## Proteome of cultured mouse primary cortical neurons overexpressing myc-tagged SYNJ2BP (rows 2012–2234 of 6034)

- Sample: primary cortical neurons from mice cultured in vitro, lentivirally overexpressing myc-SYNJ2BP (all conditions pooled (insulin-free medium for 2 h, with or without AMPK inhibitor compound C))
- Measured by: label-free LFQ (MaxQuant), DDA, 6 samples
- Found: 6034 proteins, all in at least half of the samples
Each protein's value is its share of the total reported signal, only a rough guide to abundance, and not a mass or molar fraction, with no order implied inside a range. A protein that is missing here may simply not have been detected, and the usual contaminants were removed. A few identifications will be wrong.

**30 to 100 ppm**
- AP2-associated protein kinase 1 (Aak1) [Q3UHJ0]
- Alanyl-tRNA editing protein Aarsd1 (Aarsd1) [Q3THG9]
- Palmitoyl-protein thioesterase ABHD10, mitochondrial (Abhd10) [Q6PE15]
- Actin-binding LIM protein 1 (Ablim1) [Q8K4G5]
- Cytoplasmic aconitate hydratase (Aco1) [P28271]
- Long-chain-fatty-acid--CoA ligase 6 (Acsl6) [Q91WC3]
- Adhesion G protein-coupled receptor L1 (Adgrl1) [Q80TR1]
- Adenylosuccinate synthetase isozyme 2 (Adss2) [P46664]
- Protein argonaute-2 (Ago2) [Q8CJG0]
- 1-acyl-sn-glycerol-3-phosphate acyltransferase alpha (Agpat1) [O35083]
- 1-acyl-sn-glycerol-3-phosphate acyltransferase gamma (Agpat3) [Q9D517]
- 1-acyl-sn-glycerol-3-phosphate acyltransferase delta (Agpat4) [Q8K4X7]
- Alkyldihydroxyacetonephosphate synthase, peroxisomal (Agps) [Q8C0I1]
- A-kinase anchor protein 7 isoform alpha (Akap7) [O55074]
- ADP-ribosylation factor 6 (Arf6) [P62331]
- AT-rich interactive domain-containing protein 1A (Arid1a) [A2BH40]
- ADP-ribosylation factor-like protein 15 (Arl15) [Q8BGR6]
- Armadillo repeat-containing protein 1 (Armc1) [Q9D7A8]
- cAMP-regulated phosphoprotein 19 (Arpp19) [P56212]
- Beta-arrestin-1 (Arrb1) [Q8BWG8]
- Acid ceramidase (Asah1) [Q9WV54]
- Isoaspartyl peptidase/L-asparaginase (Asrgl1) [Q8C0M9]
- Astrotactin-1 (Astn1) [Q61137]
- Breakpoint cluster region protein (Bcr) [Q6PAJ1]
- Serine/threonine-protein kinase BRSK1 (Brsk1) [Q5RJI5]
- Mitotic checkpoint protein BUB3 (Bub3) [Q9WVA3]
- Calbindin (Calb1) [P12658]
- CD81 antigen (Cd81) [P35762]
- CUGBP Elav-like family member 4 (Celf4) [Q7TSY6]
- Ceramide synthase 6 (Cers6) [Q8C172]
- Chromosome alignment-maintaining phosphoprotein 1 (Champ1) [Q8K327]
- Calcium homeostasis endoplasmic reticulum protein (Cherp) [Q8CGZ0]
- Charged multivesicular body protein 6 (Chmp6) [P0C0A3]
- CCR4-NOT transcription complex subunit 1 (Cnot1) [Q6ZQ08]
- Contactin-6 (Cntn6) [Q9JMB8]
- Complexin-1 (Cplx1) [P63040]
- Capping protein-inhibiting regulator of actin dynamics (Cracd) [Q5PR69]
- Tyrosine-protein kinase CSK (Csk) [P41241]
- Chondroitin sulfate proteoglycan 5 (Cspg5) [Q71M36]
- Transcriptional repressor CTCF (Ctcf) [Q61164]
- Catenin alpha-1 (Ctnna1) [P26231]
- DDB1- and CUL4-associated factor 7 (Dcaf7) [P61963]
- Dynactin subunit 6 (Dctn6) [Q9WUB4]
- ATP-dependent RNA helicase DDX19A (Ddx19a) [Q61655]
- Probable ATP-dependent RNA helicase DDX23 (Ddx23) [D3Z0M9]
- Protein DEK (Dek) [Q7TNV0]
- Disks large homolog 3 (Dlg3) [P70175]
- Auxilin (Dnajc6) [Q80TZ3]
- DnaJ homolog subfamily C member 7 (Dnajc7) [Q9QYI3]
- Developmentally-regulated GTP-binding protein 2 (Drg2) [Q9QXB9]
- EH domain-binding protein 1 (Ehbp1) [Q69ZW3]
- Eukaryotic translation initiation factor 6 (Eif6) [O55135]
- Elongator complex protein 3 (Elp3) [Q9CZX0]
- Elongator complex protein 4 (Elp4) [Q9ER73]
- Echinoderm microtubule-associated protein-like 4 (Eml4) [Q3UMY5]
- Protein 4.1 (Epb41) [P48193]
- Mammalian ependymin-related protein 1 (Epdr1) [Q99M71]
- Endoplasmic reticulum-Golgi intermediate compartment protein 3 (Ergic3) [Q9CQE7]
- Ena/VASP-like protein (Evl) [P70429]
- Exocyst complex component 1 (Exoc1) [Q8R3S6]
- Exocyst complex component 2 (Exoc2) [Q9D4H1]
- Exocyst complex component 3 (Exoc3) [Q6KAR6]
- Exocyst complex component 6B (Exoc6b) [A6H5Z3]
- Oxaloacetate tautomerase Fahd2a, mitochondrial (Fahd2a) [Q3TC72]
- Constitutive coactivator of PPAR-gamma-like protein 2 (Fam120c) [Q8C3F2]
- Protein FAM210B, mitochondrial (Fam210b) [Q9D8B6]
- Filamin-A (Flna) [Q8BTM8]
- Far upstream element (FUSE) binding protein 3 (Fubp3) [A2AJ72]
- FUN14 domain-containing protein 2 (Fundc2) [Q9D6K8]
- Frataxin, mitochondrial (Fxn) [O35943]
- Glutamine amidotransferase-like class 1 domain-containing protein 1 (Gatd1) [Q8BFQ8]
- Glycine amidinotransferase, mitochondrial (Gatm) [Q9D964]
- 2-amino-3-ketobutyrate coenzyme A ligase, mitochondrial (Gcat) [O88986]
- Glycerophosphodiester phosphodiesterase 1 (Gde1) [Q9JL56]
- Glutaredoxin-1 (Glrx) [Q9QUH0]
- Guanine nucleotide-binding protein subunit alpha-13 (Gna13) [P27601]
- Golgin B1 (Golgb1) [E9PVZ8]
- Glutamate receptor 1 (Gria1) [P23818]
- G-rich sequence factor 1 (Grsf1) [Q8C5Q4]
- Glutathione S-transferase Mu 5 (Gstm5) [P48774]
- GTP-binding protein 1 (Gtpbp1) [O08582]
- Guanylate cyclase soluble subunit alpha-1 (Gucy1a1) [Q9ERL9]
- Guanylate cyclase soluble subunit beta-1 (Gucy1b1) [O54865]
- Holocytochrome c-type synthase (Hccs) [P53702]
- HECT-type E3 ubiquitin transferase (Herc1) [E9PZP8]
- High mobility group protein 20A (Hmg20a) [Q9DC33]
- Heat shock 70 kDa protein 12A (Hspa12a) [Q8K0U4]
- Insulin-degrading enzyme (Ide) [Q9JHR7]
- Protein Red (Ik) [Q9Z1M8]
- Inositol polyphosphate-4-phosphatase type I A (Inpp4a) [Q9EPW0]
- Integrin beta-1 (Itgb1) [P09055]
- Protein jagunal homolog 1 (Jagn1) [Q5XKN4]
- KH domain-containing, RNA-binding, signal transduction-associated protein 2 (Khdrbs2) [Q9WU01]
- Delta(14)-sterol reductase LBR (Lbr) [Q3U9G9]
- Galectin-related protein (Lgalsl) [Q8VED9]
- DNA ligase 3 (Lig3) [P97386]
- U6 snRNA-associated Sm-like protein LSm2 (Lsm2) [O35900]
- U6 snRNA-associated Sm-like protein LSm7 (Lsm7) [Q9CQQ8]
- Latexin (Lxn) [P70202]
- Protein LZIC (Lzic) [Q8K3C3]
- Amine oxidase [flavin-containing] B (Maob) [Q8BW75]
- Microtubule-associated protein 1A (Map1a) [Q9QYR6]
- Membrane-bound acylglycerophosphatidylinositol O-acyltransferase MBOAT7 (Mboat7) [Q8CHK3]
- DNA replication licensing factor MCM5 (Mcm5) [P49718]
- NAD-dependent malic enzyme, mitochondrial (Me2) [Q99KE1]
- Methionine aminopeptidase 2 (Metap2) [O08663]
- Ras-related protein M-Ras (Mras) [O08989]
- Large ribosomal subunit protein uL10m (Mrpl10) [Q3TBW2]
- Large ribosomal subunit protein uL15m (Mrpl15) [Q9CPR5]
- Large ribosomal subunit protein mL43 (Mrpl43) [Q99N89]
- Large ribosomal subunit protein mL45 (Mrpl45) [Q9D0Q7]
- Large ribosomal subunit protein mL49 (Mrpl49) [Q9CQ40]
- Large ribosomal subunit protein bL9m (Mrpl9) [Q99N94]
- Small ribosomal subunit protein bS16m (Mrps16) [Q9CPX7]
- Small ribosomal subunit protein uS17m (Mrps17) [Q9CQE3]
- Small ribosomal subunit protein bS21m (Mrps21) [P58059]
- Small ribosomal subunit protein mS25 (Mrps25) [Q9D125]
- Small ribosomal subunit protein mS27 (Mrps27) [Q8BK72]
- Small ribosomal subunit protein mS31 (Mrps31) [Q61733]
- Small ribosomal subunit protein mS34 (Mrps34) [Q9JIK9]
- Small ribosomal subunit protein mS35 (Mrps35) [Q8BJZ4]
- Small ribosomal subunit protein bS6m (Mrps6) [P58064]
- Small ribosomal subunit protein uS9m (Mrps9) [Q9D7N3]
- N-alpha-acetyltransferase 15, NatA auxiliary subunit (Naa15) [Q80UM3]
- NADH dehydrogenase [ubiquinone] 1 alpha subcomplex subunit 11 (Ndufa11) [Q9D8B4]
- Ephexin-1 (Ngef) [Q8CHT1]
- H/ACA ribonucleoprotein complex subunit 2 (Nhp2) [Q9CRB2]
- Neurexin-2 (Nrxn2) [E9Q7X7]
- Nucleoporin NUP35 (Nup35) [Q8R4R6]
- Oxysterol-binding protein 1 (Osbp) [Q3B7Z2]
- Mitochondrial inner membrane protein OXA1L (Oxa1l) [Q8BGA9]
- Polyadenylate-binding protein (Pabpc4) [Q91YZ8]
- PALM2-AKAP2 fusion protein (Pakap) [O54931]
- Protocadherin 1 (Pcdh1) [F7BJK1]
- Protocadherin 17 (Pcdh17) [E9PXF0]
- Calmodulin regulator protein PCP4 (Pcp4) [P63054]
- Ethanolamine-phosphate cytidylyltransferase (Pcyt2) [Q922E4]
- cAMP and cAMP-inhibited cGMP 3',5'-cyclic phosphodiesterase 10A (Pde10a) [Q8CA95]
- Proline-, glutamic acid- and leucine-rich protein 1 (Pelp1) [Q9DBD5]
- Xaa-Pro dipeptidase (Pepd) [Q11136]
- Phosphoacetylglucosamine mutase (Pgm3) [Q9CYR6]
- Presequence protease, mitochondrial (Pitrm1) [Q8K411]
- Phospholipid phosphatase-related protein type 3 (Plppr3) [Q7TPB0]
- Phospholipid phosphatase-related protein type 4 (Plppr4) [Q7TME0]
- Pleiotropic regulator 1 (Plrg1) [Q922V4]
- DNA-directed RNA polymerase II subunit RPB1 (Polr2a) [P08775]
- Liprin-alpha-3 (Ppfia3) [P60469]
- Protein phosphatase 1E (Ppm1e) [Q80TL0]
- Protein phosphatase 1 regulatory subunit 14C (Ppp1r14c) [Q8R4S0]
- Neurabin-1 (Ppp1r9a) [Q7TN74]
- U4/U6 small nuclear ribonucleoprotein Prp4 (Prpf4) [Q9DAW6]
- Proline-rich transmembrane protein 2 (Prrt2) [E9PUL5]
- 26S proteasome non-ATPase regulatory subunit 5 (Psmd5) [Q8BJY1]
- Proteasome activator complex subunit 2 (Psme2) [P97372]
- Pyrroline-5-carboxylate reductase 1, mitochondrial (Pycr1) [Q922W5]
- Pyrroline-5-carboxylate reductase 3 (Pycr3) [Q9DCC4]
- Ras-related protein Rab-31 (Rab31) [Q921E2]
- Ras-related protein Rab-9A (Rab9a) [Q9R0M6]
- Ras-related protein Rab-9B (Rab9b) [Q8BHH2]
- Rab GTPase-binding effector protein 1 (Rabep1) [O35551]
- Double-strand-break repair protein rad21 homolog (Rad21) [Q61550]
- Ras-related protein Ral-B (Ralb) [Q9JIW9]
- Splicing factor 45 (Rbm17) [Q8JZX4]
- RNA-binding protein 4B (Rbm4b/Rbm4) [Q8VE92]
- RNA-binding motif, single-stranded-interacting protein 1 (Rbms1/Rbms3) [Q91W59]
- Protein RCC2 (Rcc2) [Q8BK67]
- Retinol dehydrogenase 14 (Rdh14) [Q9ERI6]
- Radixin (Rdx) [P26043]
- RAB11-binding protein RELCH (Relch) [Q148V7]
- Aminopeptidase B (Rnpep) [Q8VCT3]
- SUMO-activating enzyme subunit 1 (Sae1) [Q9R1T2]
- Small COPII coat GTPase SAR1B (Sar1b) [Q9CQC9]
- U4/U6.U5 tri-snRNP-associated protein 1 (Sart1) [Q9Z315]
- SEC24 homolog C, COPII coat complex component (Sec24c) [G3X972]
- Protein transport protein Sec61 subunit alpha isoform 2 (Sec61a2) [Q9JLR1]
- Selenoprotein F (Selenof) [Q9ERR7]
- Serine incorporator 1 (Serinc1) [Q9QZI8]
- SEC14 domain and spectrin repeat-containing protein 1 (Sestd1) [Q80UK0]
- Protein Shroom2 (Shroom2) [A2ALU4]
- Excitatory amino acid transporter 2 (Slc1a2) [P43006]
- Solute carrier family 22 member 17 (Slc22a17) [Q9D9E0]
- Mitochondrial dicarboxylate carrier (Slc25a10) [Q9QZD8]
- Mitochondrial adenyl nucleotide antiporter SLC25A25 (Slc25a25) [A2ASZ8]
- Mitochondrial nicotinamide adenine dinucleotide transporter SLC25A51 (Slc25a51) [Q5HZI9]
- Sarcolemmal membrane-associated protein (Slmap) [Q3URD3]
- Structural maintenance of chromosomes protein 4 (Smc4) [Q8CG47]
- Synaptosomal-associated protein 29 (Snap29) [Q9ERB0]
- Sorting nexin-6 (Snx6) [Q6P8X1]
- Mitochondrial inner membrane m-AAA protease component paraplegin (Spg7) [Q3ULF4]
- Sepiapterin reductase (Spr) [Q64105]
- SRSF protein kinase 2 (Srpk2) [O54781]
- Single-stranded DNA-binding protein 2 (Ssbp2) [Q9CYZ8]
- Nesprin-2 (Syne2) [Q6ZWQ0]
- FAST kinase domain-containing protein 4 (Tbrg4) [Q91YM4]
- Treacle protein (Tcof1) [O08784]
- Testis-expressed protein 10 (Tex10) [Q3URQ0]
- Acyl-coenzyme A thioesterase THEM4 (Them4) [Q3UUI3]
- Mitochondrial import inner membrane translocase subunit Tim29 (Timm29) [Q8BGX2]
- Transmembrane protein 120A (Tmem120a) [Q8C1E7]
- Transportin-3 (Tnpo3) [Q6P2B1]
- Mitochondrial import receptor subunit TOM34 (Tomm34) [Q9CYG7]
- Mitochondrial import receptor subunit TOM6 homolog (Tomm6) [Q9CQN3]
- Tumor protein D52 (Tpd52) [Q62393]
- Tripartite motif-containing protein 3 (Trim3) [Q9R1R2]
- Tripartite motif-containing protein 46 (Trim46) [Q7TNM2]
- Tripartite motif-containing protein 67 (Trim67) [Q505D9]
- CCA tRNA nucleotidyltransferase 1, mitochondrial (Trnt1) [Q8K1J6]
- Titin (Ttn) [A2ASS6]
- Twinfilin-2 (Twf2) [Q9Z0P5]
- Ubiquitin-like modifier-activating enzyme 5 (Uba5) [Q8VE47]
- E3 ubiquitin-protein ligase UBR4 (Ubr4) [A2AN08]
- Ubiquitin carboxyl-terminal hydrolase isozyme L5 (Uchl5) [Q9WUP7]
- Ubiquitin carboxyl-terminal hydrolase 7 (Usp7) [Q6A4J8]
- Vacuolar protein sorting 13D (Vps13d) [B1ART2]
- Vacuolar protein sorting-associated protein 41 homolog (Vps41) [Q5KU39]
- Vacuolar protein sorting-associated protein 45 (Vps45) [P97390]
- Vacuolar protein sorting-associated protein 4A (Vps4a) [Q8VEJ9]
- Vacuolar protein sorting-associated protein 51 homolog (Vps51) [Q3UVL4]
- Methylosome protein WDR77 (Wdr77) [Q99J09]
- 5'-3' exoribonuclease 2 (Xrn2) [Q9DBR1]
- Protein YIPF5 (Yipf5) [Q9EQQ2]
- Zinc finger protein-like 1 (Zfpl1) [Q9DB43]
- Zinc finger protein 22 (Znf22) [Q9ERU3]